== Caenorhabditis elegans pho-1 (Intestinal acid phosphatase) ==

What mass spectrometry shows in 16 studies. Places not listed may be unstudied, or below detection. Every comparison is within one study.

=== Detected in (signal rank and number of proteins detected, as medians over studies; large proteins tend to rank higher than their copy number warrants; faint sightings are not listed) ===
- intestine	#420 of 2100 (1 study)
- whole organism	#1400 of 4500 (3 studies, 1300 to 1800)
- young adult	#1500 of 5200 (2 studies, 1100 to 1800)
- L4 larva	#2400 of 6000 (1 study)
- larva	#1800 of 3300 (1 study)
- whole animal	#2400 of 5500 (2 studies, 1800 to 3100)
- whole body	#2700 of 5100 (5 studies, 2100 to 3700)

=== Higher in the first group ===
- whole daf-2(e1370) mutant Caenorhabditis elegans larvae; L3 larvae (exiting dauer) vs dauer larvae: 11× (n=3)

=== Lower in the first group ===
- polysome fraction of Caenorhabditis elegans; GCN1 mutant vs wild type, young: 1.8× (n=3)
- whole Caenorhabditis elegans worms; ufd-3 mutant vs wild type: 2.3× (n=3)
- whole adult C. elegans worms; day 5 vs day 1 of adulthood, wild type: 3.4× (n=4)
- whole adult Caenorhabditis elegans worms fed E. coli HT115; tif-1A RNAi vs control RNAi at adult day 12: 2× (n=5)
- whole adult Caenorhabditis elegans worms fed E. coli HT115; adult day 12 vs adult day 2, both control RNAi: 2× (n=5)
- 1-day-old adult Caenorhabditis elegans wild-type worms; cisplatin (300 ug/ml, 6 h) vs untreated: 1.3× (n=4)
- 1-day-old adult Caenorhabditis elegans sek-1 mutant worms; cisplatin (300 ug/ml, 6 h) vs untreated, in sek-1 mutants: 1.5× (n=4)

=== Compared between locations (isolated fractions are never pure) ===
- Caenorhabditis elegans; gonad vs intestine, single-worm tissue: quantified only in intestine, 1 worm (n=6)
- Caenorhabditis elegans; gonad vs intestine, tissue pooled from five worms: quantified only in intestine, 5 worms (n=4)